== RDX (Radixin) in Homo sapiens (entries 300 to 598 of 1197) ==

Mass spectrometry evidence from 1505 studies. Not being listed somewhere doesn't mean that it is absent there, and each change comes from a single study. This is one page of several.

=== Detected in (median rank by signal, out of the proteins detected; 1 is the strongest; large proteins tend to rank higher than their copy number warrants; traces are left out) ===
- NCI-H1975 cells; rank 750 of 5500 (2 studies, 710 to 790)
- melanoma; rank 870 of 7300 (3 studies, 700 to 2400)
- SK-MEL-147 cells; rank 900 of 8000 (1 study)
- HT-29 cells; rank 880 of 7500 (5 studies, 24 to 2000)
- liver microtissues; rank 370 of 1300 (1 study)
- HFFF-TERT fibroblasts (Homo sapiens with Human betaherpesvirus 5); rank 850 of 7000 (2 studies, 830 to 880)
- temporal lobe; rank 620 of 3800 (1 study)
- D283 Med cells; rank 1000 of 9600 (1 study)
- bile duct; rank 690 of 4600 (1 study)
- SiHa cells (Homo sapiens with Human papillomavirus type 16); rank 640 of 3900 (1 study)
- A-498 cells; rank 750 of 5300 (2 studies, 460 to 1000)
- left ventricle myocardium; rank 540 of 2700 (2 studies, 180 to 900)
- astrocytes (Homo sapiens with Human immunodeficiency virus 1 with Severe acute respiratory syndrome coronavirus 2); rank 770 of 5600 (1 study)
- limbal epithelial stem cells; rank 660 of 4100 (1 study)
- iPSC-derived neurons; rank 850 of 6800 (6 studies, 160 to 1600)
- H4 neuroglioma cells; rank 620 of 3500 (1 study)
- KGN cells; rank 670 of 4100 (3 studies, 440 to 680)
- hCMEC/D3 cells; rank 780 of 5500 (2 studies, 100 to 1500)
- olfactory bulb; rank 580 of 3000 (2 studies, 510 to 660)
- glomerulus; rank 400 of 1400 (5 studies, 240 to 720)
- NALM-6 cells; rank 960 of 8100 (1 study)
- LM3 cells; rank 770 of 5300 (1 study)
- skeletal muscle; rank 490 of 2100 (17 studies, middle half 320 to 660)
- HEK293T cells; rank 730 of 4700 (50 studies, middle half 320 to 1100)
- T47D cells; rank 700 of 4300 (8 studies, middle half 480 to 850)
- C3A cells; rank 630 of 3400 (1 study)
- iPSC-derived neural stem cells (Homo sapiens with Dengue virus); rank 420 of 1500 (1 study)
- substantia nigra; rank 750 of 4800 (3 studies, 670 to 1000)
- SK-MEL-28 cells; rank 900 of 7000 (2 studies, 740 to 1100)
- H226 cells; rank 610 of 3100 (1 study)
- U2OS cells; rank 760 of 5000 (19 studies, middle half 580 to 980)
- embryo; rank 380 of 1200 (1 study)
- HMy2.C1R cells; rank 960 of 7700 (1 study)
- gastric cancer cell lines; rank 940 of 7500 (1 study)
- iPSC-derived midbrain progenitor cells; rank 890 of 6700 (1 study)
- prostate; rank 550 of 2500 (4 studies, 380 to 1700)
- SK-MEL-239 cells; rank 750 of 4700 (1 study)
- urine; rank 510 of 2100 (6 studies, 380 to 1200)
- iPSC-derived neural stem cells; rank 430 of 1500 (1 study)
- vertebra bone marrow; rank 820 of 5400 (1 study)
- retina; rank 710 of 4100 (2 studies, 310 to 1100)
- T2 cells; rank 760 of 4700 (1 study)
- CHME3 cells; rank 680 of 3800 (1 study)
- JSQ-3 cells; rank 640 of 3300 (1 study)
- H1944 cells; rank 580 of 2700 (1 study)
- 1321N1 cells; rank 1200 of 11000 (1 study)
- cerebral arteries; rank 230 of 430 (1 study)
- skin-derived mast cells; rank 720 of 4100 (1 study)
- muscle-tendon tissue; rank 620 of 3000 (1 study)
- liver spheroids; rank 690 of 3700 (2 studies, 490 to 900)
- KURAMOCHI cells; rank 810 of 5100 (1 study)
- HCC1937 cells; rank 730 of 4100 (1 study)
- pancreatic cancer cells; rank 900 of 6300 (3 studies, 460 to 1300)
- SNU-475 cells; rank 370 of 1000 (1 study)
- pancreatic tumor; rank 1000 of 7600 (3 studies, 800 to 1700)
- coronary artery smooth muscle cells; rank 690 of 3600 (2 studies, 620 to 760)
- SK-N-BE(2) cells (Homo sapiens with Human alphaherpesvirus 3); rank 860 of 5600 (1 study)
- differentiated neurons; rank 650 of 3200 (1 study)
- iris; rank 610 of 2800 (1 study)
- lymph node perfusate; rank 440 of 1500 (1 study)
- HCT116 cells; rank 830 of 5100 (34 studies, middle half 580 to 1000)
- adipocytes; rank 710 of 3700 (2 studies, 65 to 1400)
- HepaRG cells; rank 550 of 2200 (3 studies, 460 to 750)
- N/TERT keratinocytes; rank 800 of 4700 (1 study)
- Calu-3 cells (Homo sapiens with Severe acute respiratory syndrome coronavirus 2); rank 1000 of 7400 (4 studies, 580 to 1600)
- left atrium; rank 850 of 5300 (1 study)
- PANC-1 and stellate cell co-culture; rank 550 of 2200 (1 study)
- T-REx-293 cells; rank 990 of 7100 (2 studies, 900 to 1100)
- MCF10A cells; rank 790 of 4500 (10 studies, middle half 350 to 990)
- RCC4 cells; rank 940 of 6300 (1 study)
- HEK293 cells; rank 870 of 5500 (52 studies, middle half 600 to 1100)
- amniotic fluid cells; rank 500 of 1800 (3 studies, 380 to 1600)
- PC-3 cells; rank 900 of 5800 (10 studies, middle half 600 to 1400)
- 143B cells; rank 800 of 4500 (1 study)
- 451Lu cells; rank 740 of 4000 (1 study)
- induced neurons; rank 970 of 6700 (4 studies, 160 to 1100)
- neural stem cells; rank 1100 of 8400 (2 studies, 900 to 1300)
- decidua; rank 520 of 1900 (1 study)
- skin fibroblasts; rank 740 of 3800 (9 studies, middle half 640 to 930)
- A549-ACE2 cells (Homo sapiens with Severe acute respiratory syndrome-related coronavirus); rank 910 of 5700 (1 study)
- K029A cells; rank 980 of 6600 (1 study)
- kidney; rank 660 of 3000 (9 studies, middle half 510 to 750)
- iPSC-derived midbrain dopaminergic neurons; rank 990 of 6800 (2 studies, 590 to 1400)
- dental pulp stem cells; rank 800 of 4400 (1 study)
- double-positive cells; rank 920 of 5800 (1 study)
- HEK293 Flp-In cells; rank 1100 of 8400 (1 study)
- synovial fibroblasts; rank 940 of 6000 (1 study)
- MDA-MB-231 cells; rank 780 of 4200 (37 studies, middle half 510 to 1100)
- LM2 cells; rank 1000 of 7400 (1 study)
- SK-N-BE(2) cells; rank 990 of 6600 (2 studies, 850 to 1100)
- 786-O cells; rank 530 of 1900 (2 studies, 420 to 650)
- iPSC-derived neural stem cells (Homo sapiens with Zika virus); rank 480 of 1500 (1 study)
- RD cells (Homo sapiens with Enterovirus A71); rank 630 of 2600 (1 study)
- Flp-In 293 cells; rank 1100 of 7700 (1 study)
- alveolar type 2 epithelial cells; rank 630 of 2600 (1 study)
- UPMM2 cells; rank 680 of 3000 (1 study)
- H9 embryonic stem cells; rank 840 of 4600 (1 study)
- lens; rank 390 of 980 (1 study)
- meningioma; rank 580 of 2100 (1 study)
- pancreatic islets; rank 860 of 4700 (3 studies, 640 to 1700)
- AMO-1 cells; rank 790 of 3900 (2 studies, 750 to 830)
- frontal cortex; rank 750 of 3500 (6 studies, 140 to 1500)
- WaGa cells (Homo sapiens with Merkel cell polyomavirus); rank 820 of 4200 (1 study)
- RPTEC/TERT1 cells; rank 730 of 3300 (2 studies, 420 to 1000)
- BeWo b30 cells; rank 800 of 4000 (1 study)
- keratinocytes; rank 810 of 4100 (6 studies, 220 to 1200)
- iPSC-derived cardioids; rank 860 of 4600 (1 study)
- cerebral cortex; rank 950 of 5500 (5 studies, 890 to 1300)
- SK-MEL-2 cells; rank 1000 of 6600 (1 study)
- colorectal tumor; rank 1000 of 6100 (3 studies, 36 to 2200)
- hepatocytes; rank 760 of 3500 (7 studies, 400 to 1400)
- urothelial tumor cells; rank 780 of 3700 (1 study)
- 293T cells; rank 940 of 5400 (2 studies, 830 to 1100)
- HaCaT cells; rank 810 of 3900 (7 studies, 78 to 1200)
- MEL202 R625G-DEG cells; rank 1100 of 7900 (1 study)
- HSMM-C3 cells; rank 830 of 4100 (1 study)
- olfactory neuroepithelial cells; rank 700 of 2900 (1 study)
- SGBS preadipocytes; rank 660 of 2600 (1 study)
- OVCAR-8 cells; rank 1000 of 6000 (3 studies, 480 to 1100)
- monocyte-derived macrophages; rank 920 of 5000 (8 studies, middle half 690 to 1200)
- craniopharyngioma; rank 780 of 3600 (1 study)
- brain capillary; rank 260 of 390 (1 study)
- OMM2.5 cells; rank 760 of 3400 (1 study)
- medulloblastoma; rank 1200 of 7700 (2 studies, 860 to 1500)
- bone marrow mesenchymal stromal cells; rank 920 of 4800 (2 studies, 840 to 1000)
- anterior lens capsule; rank 980 of 5500 (1 study)
- Calu-3 cells; rank 1200 of 7400 (2 studies, 870 to 1400)
- DLD-1 cells; rank 830 of 3800 (9 studies, middle half 600 to 1400)
- lateral ganglionic eminence; rank 370 of 770 (1 study)
- JHOC-5 cells; rank 1100 of 6900 (2 studies, 1100 to 1200)
- Capan-2 cells; rank 660 of 2400 (3 studies, 640 to 690)
- circulating osteoprogenitor cells; rank 720 of 2900 (1 study)
- ventricular zone; rank 690 of 2600 (1 study)
- peripheral blood mononuclear cells; rank 1100 of 6300 (3 studies, 1000 to 2500)
- brain; rank 910 of 4500 (4 studies, 540 to 1200)
- BEAS-2B cells; rank 680 of 2500 (3 studies, 340 to 740)
- pancreatic stellate cells; rank 700 of 2600 (2 studies, 520 to 880)
- NCI-H2030 cells; rank 1000 of 5600 (2 studies, 640 to 1400)
- IMR-90 cells; rank 1200 of 7500 (1 study)
- BxPC-3 cells; rank 740 of 2800 (4 studies, 70 to 1500)
- SUIT-2 cells; rank 660 of 2300 (2 studies, 590 to 740)
- SK-HEP-1 cells; rank 840 of 3600 (1 study)
- premotor cortex; rank 840 of 3700 (1 study)
- LX-2 cells; rank 1200 of 7300 (2 studies, 840 to 1500)
- intrahepatic cholangiocarcinoma cell lines; rank 720 of 2700 (1 study)
- urothelial tumoroids; rank 860 of 3800 (1 study)
- Expi293F cells; rank 810 of 3400 (1 study)
- glioblastoma stem cells; rank 750 of 2900 (2 studies, 720 to 790)
- IGROV1 cells; rank 1000 of 5200 (1 study)
- QH cells; rank 830 of 3500 (1 study)
- OCI-Ly1 cells; rank 1200 of 7900 (1 study)
- brain organoids (Homo sapiens with Oropouche virus); rank 1000 of 5200 (1 study)
- A375 cells; rank 1100 of 5900 (14 studies, middle half 600 to 1300)
- bronchoalveolar lavage fluid (Homo sapiens with Severe acute respiratory syndrome coronavirus 2); rank 380 of 720 (1 study)
- microglia; rank 1200 of 7200 (1 study)
- low-grade serous ovarian carcinoma cell lines; rank 1000 of 5500 (1 study)
- K562 cells; rank 1100 of 5900 (23 studies, middle half 750 to 1500)
- NT2-D1 cells; rank 990 of 4800 (1 study)
- blood; rank 440 of 950 (3 studies, 370 to 720)
- HMEC-1 cells; rank 830 of 3300 (1 study)
- BT40 cells; rank 970 of 4600 (1 study)
- C1R cells; rank 680 of 2200 (1 study)
- RMG-1 cells; rank 720 of 2500 (1 study)
- Huh7 cells (Homo sapiens with Zika virus); rank 610 of 1800 (1 study)
- left ventricle; rank 1000 of 5000 (5 studies, 160 to 1300)
- cultured breast cell line; rank 1200 of 6900 (1 study)
- HFE145 cells; rank 710 of 2400 (1 study)
- Huh7 cells (Homo sapiens with Poliovirus); rank 620 of 1800 (1 study)
- iPSC-derived endothelial cells; rank 1200 of 6700 (1 study)
- CD34+ hematopoietic stem/progenitor cells; rank 1200 of 7000 (1 study)
- SK-BR-3 cells; rank 1100 of 5600 (3 studies, 620 to 1300)
- interventricular septum; rank 1100 of 5400 (1 study)
- HCT-15 cells; rank 1100 of 5900 (2 studies, 920 to 1300)
- hepatic progenitor cells; rank 850 of 3400 (1 study)
- medial ganglionic eminence; rank 410 of 760 (1 study)
- MelJuSo cells; rank 1000 of 5000 (2 studies, 1000 to 1100)
- ECRF24 cells; rank 850 of 3300 (1 study)
- hippocampal graft (Homo sapiens with Mus musculus); rank 1300 of 7600 (1 study)
- HepG2 cells; rank 1100 of 5800 (21 studies, middle half 850 to 1400)
- cardiac fibroblasts; rank 840 of 3200 (2 studies, 760 to 920)
- CFPAC-1 cells; rank 690 of 2200 (2 studies, 610 to 780)
- skeletal muscle fibers; rank 730 of 2400 (5 studies, 280 to 1000)
- LNCaP AI cells; rank 1200 of 6700 (1 study)
- SF188 cells; rank 780 of 2800 (1 study)
- HFF-1 cells; rank 1000 of 4700 (4 studies, 59 to 1600)
- HEK293T cells (Homo sapiens with Human immunodeficiency virus 2); rank 430 of 820 (1 study)
- KG-1a cells; rank 1200 of 6000 (1 study)
- lung; rank 830 of 3100 (11 studies, middle half 460 to 990)
- ovarian carcinoma; rank 1000 of 4400 (1 study)
- HT-1080 cells; rank 1100 of 5000 (5 studies, 840 to 2000)
- spleen; rank 860 of 3200 (1 study)
- UPMD2 cells; rank 850 of 3200 (1 study)
- kidney organoids; rank 940 of 3800 (2 studies, 730 to 1100)
- MDA-MB-468 cells; rank 1100 of 5600 (5 studies, 720 to 1600)
- colon cancer cells; rank 1200 of 6100 (1 study)
- olfactory mucosa; rank 880 of 3300 (1 study)
- PL45 cells; rank 760 of 2500 (1 study)
- foreskin fibroblasts; rank 840 of 3000 (3 studies, 380 to 1400)
- urinary bladder; rank 850 of 3100 (2 studies, 390 to 1300)
- gastric tumor tissue immune cells; rank 620 of 1600 (1 study)
- H4 cells; rank 1100 of 5100 (1 study)
- MEG-01 cells; rank 1300 of 7300 (2 studies, 58 to 2600)
- trophectoderm stem cells; rank 850 of 3000 (1 study)
- HEK293T cells (Homo sapiens with Severe acute respiratory syndrome coronavirus 2); rank 1100 of 5200 (1 study)
- OV81.2 cells; rank 1300 of 7200 (1 study)
- left atrial appendage; rank 720 of 2200 (1 study)
- RPE1 cells; rank 860 of 3000 (5 studies, 660 to 1100)
- NCI-H929 cells; rank 1400 of 8500 (1 study)
- LUHMES cells; rank 1100 of 4700 (2 studies, 750 to 1400)
- ovarian tumor; rank 1300 of 7300 (3 studies, 1000 to 1500)
- 22Rv1 cells; rank 1100 of 5100 (9 studies, middle half 610 to 1500)
- LNCaP-abl cells; rank 680 of 1900 (1 study)
- WM-266-4 cells; rank 780 of 2500 (1 study)
- reticulocytes; rank 540 of 1200 (1 study)
- hTERT-BJ-5ta fibroblasts; rank 760 of 2300 (1 study)
- brain parenchyma; rank 380 of 570 (1 study)
- HGEK-16 gingival keratinocytes (Homo sapiens with Aggregatibacter actinomycetemcomitans); rank 910 of 3300 (1 study)
- A431 cells; rank 1200 of 6200 (4 studies, 61 to 1500)
- HCC827 cells; rank 1100 of 4500 (2 studies, 380 to 1800)
- Patu-T cells; rank 840 of 2800 (1 study)
- ovary; rank 960 of 3600 (2 studies, 660 to 1300)
- metastatic tumor; rank 730 of 2100 (1 study)
- QBI-293 cells; rank 1300 of 7000 (1 study)
- HEL92.1.7 cells; rank 1200 of 5800 (1 study)
- B cells; rank 1100 of 4900 (2 studies, 860 to 1400)
- SET-2 cells; rank 1200 of 5900 (1 study)
- melanoma tumor; rank 840 of 2700 (1 study)
- fibroblasts (Homo sapiens with Human betaherpesvirus 5); rank 1300 of 6900 (1 study)
- bladder cancer cell lines; rank 1100 of 4900 (1 study)
- cultured cancer cells; rank 1500 of 8300 (1 study)
- prostate cancer organoids; rank 1400 of 7100 (1 study)
- N/TERT-1 keratinocytes; rank 1400 of 6900 (1 study)
- VL-17A cells; rank 1300 of 6100 (1 study)
- HFE cells; rank 670 of 1700 (1 study)
- KMS-34 cells; rank 1100 of 4700 (1 study)
- HGEK-16 gingival keratinocytes (Homo sapiens with Aggregatibacter aphrophilus with Aggregatibacter actinomycetemcomitans); rank 940 of 3300 (1 study)
- maternal-fetal contact region; rank 570 of 1200 (1 study)
- GP2d cells; rank 1300 of 6200 (1 study)
- macrophages; rank 990 of 3600 (2 studies, 800 to 1200)
- medulloblastoma tumor; rank 1500 of 8300 (1 study)
- HGEK-16 gingival keratinocytes (Homo sapiens with Aggregatibacter aphrophilus); rank 950 of 3300 (1 study)
- esophagus; rank 1300 of 5800 (3 studies, 700 to 1800)
- ACHN cells; rank 970 of 3400 (1 study)
- C-28/I2 cells; rank 1000 of 3800 (1 study)
- Huh7 cells (Homo sapiens with Dengue virus); rank 710 of 1800 (1 study)
- patient-derived glioblastoma cells; rank 1100 of 4100 (1 study)
- skull bone marrow; rank 1100 of 4300 (1 study)
- A375R cells; rank 1300 of 5600 (1 study)
- testicular peritubular cells; rank 850 of 2600 (2 studies, 470 to 1200)
- skeletal muscle organoids; rank 510 of 920 (1 study)
- MDA-MB-435 cells; rank 760 of 2000 (1 study)
- neurons; rank 1300 of 5800 (1 study)
- dorsal subventricular zone; rank 470 of 770 (1 study)
- meninges; rank 890 of 2800 (2 studies, 890 to 900)
- RT-112 cells; rank 860 of 2600 (2 studies, 670 to 1100)
- DKFZ-BT40 cells; rank 1300 of 5600 (1 study)
- MM.1S cells; rank 1300 of 5600 (8 studies, middle half 1000 to 1900)
- Huh7 xenograft tumor (Homo sapiens with Mus musculus); rank 1100 of 4400 (1 study)
- iPSC-derived dopaminergic neurons; rank 1600 of 8800 (1 study)
- T-ALL cells; rank 1500 of 7500 (1 study)
- SW1710 cells; rank 870 of 2500 (1 study)
- ES-2 cells; rank 1200 of 4800 (1 study)
- LPS141 cells; rank 1400 of 6600 (1 study)
- ME-1 cells; rank 1300 of 5800 (1 study)
- HGEK-16 gingival keratinocytes; rank 960 of 3100 (1 study)
- tear fluid; rank 900 of 2700 (6 studies, 120 to 1200)
- alveoli; rank 650 of 1400 (1 study)
- exocrine pancreas; rank 1300 of 5800 (2 studies, 1200 to 1500)
- cerebellum; rank 1100 of 3700 (5 studies, 690 to 1300)
- TEX cells; rank 1400 of 6800 (1 study)
- HepAD38 cells; rank 1200 of 4400 (1 study)
- breast cell lines; rank 850 of 2300 (1 study)
- HPAF-II cells; rank 910 of 2700 (3 studies, 780 to 1200)
- RH36 cells; rank 1100 of 4300 (1 study)
- HFF-1 cells (Homo sapiens with Human betaherpesvirus 5); rank 1300 of 5100 (1 study)
- Caki-1 cells; rank 830 of 2200 (3 studies, 430 to 1100)
- bone marrow mesenchymal progenitor cells; rank 1000 of 3500 (1 study)
- MNT-1 cells; rank 1400 of 5800 (2 studies, 970 to 1700)
- H1975 cells; rank 980 of 3000 (1 study)
- skull; rank 1200 of 4200 (2 studies, 950 to 1400)
- tumor-associated macrophages; rank 1200 of 4700 (2 studies, 660 to 1800)
- heart left ventricle; rank 1000 of 3100 (5 studies, 640 to 1300)
- embryonic stem cells; rank 1500 of 7100 (6 studies, 330 to 2500)
- DKFZ-BT66 cells; rank 1400 of 5700 (1 study)
- SW620 cells; rank 1300 of 5000 (6 studies, 360 to 1600)
- A431/CCKBR cells; rank 1100 of 3500 (1 study)
- 1411H cells; rank 840 of 2100 (1 study)
- bone marrow plasma cells; rank 1300 of 4900 (2 studies, 960 to 1600)
- prostate tumor xenograft; rank 710 of 1500 (1 study)
- articular chondrocytes; rank 1600 of 7200 (1 study)
- MOLM-13 cells; rank 1400 of 5800 (3 studies, 79 to 2600)
- ACH-3P cells; rank 940 of 2600 (1 study)
- LN-229 cells; rank 990 of 2900 (1 study)
- MDA-MB-231-LM2 cells; rank 1400 of 5600 (1 study)
- RC-K8 cells; rank 1600 of 7800 (1 study)
- LN-18 cells; rank 880 of 2300 (1 study)
- SD-1 cells; rank 1400 of 5700 (1 study)
- TT cells; rank 1700 of 8100 (1 study)
- right ventricle myocardium; rank 960 of 2600 (1 study)